## Polar metabolites (HILIC negative mode) in surface particulate matter of the oxygenated North Pacific Gyre, 15 m

Particles from 15 m in the oxygenated North Pacific subtropical gyre were collected on 0.2 µm filters and extracted for polar metabolites. This nutrient-poor open-ocean site is dominated by picocyanobacteria and small heterotrophic bacteria. Anionic metabolites were measured by targeted hydrophilic-interaction LC-MS in negative ion mode.

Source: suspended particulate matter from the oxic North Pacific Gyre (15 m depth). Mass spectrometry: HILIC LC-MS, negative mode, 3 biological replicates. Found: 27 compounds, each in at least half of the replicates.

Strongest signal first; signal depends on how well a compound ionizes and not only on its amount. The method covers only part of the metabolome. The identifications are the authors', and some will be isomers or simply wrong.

| Molecule | Found in |
| --- | --- |
| Isethionic acid | 3/3 |
| 2,3-Dihydroxypropane-1-sulfonate | 3/3 |
| Oxalic acid | 3/3 |
| Taurine | 3/3 |
| Sulfanilic acid | 3/3 |
| Malic acid | 3/3 |
| Succinic acid | 3/3 |
| Sucrose | 3/3 |
| Pyroglutamic acid | 2/3 |
| AMP | 3/3 |
| Gluconic acid | 3/3 |
| Trehalose | 3/3 |
| Inosine | 3/3 |
| Salicylic acid | 3/3 |
| Ethanesulfonic acid | 3/3 |
| Sulfolactic acid | 3/3 |
| 3-Aminopropanesulfonic acid | 3/3 |
| 2-Oxoglutaric acid | 3/3 |
| UDP-glucosamine | 3/3 |
| Cysteic acid | 3/3 |
| Glucose 6-phosphate | 3/3 |
| Glucose 1-phosphate | 3/3 |
| Uridine | 3/3 |
| Fructose 6-phosphate | 3/3 |
| N-Acetyltaurine | 3/3 |
| Glycerol 3-phosphate | 3/3 |
| Orotic acid | 2/3 |

Isethionic acid and 2,3-dihydroxypropane-1-sulfonate give the strongest signals, sulfonates produced by phytoplankton and used by heterotrophic bacteria. Oxalic acid is also comparatively prominent here.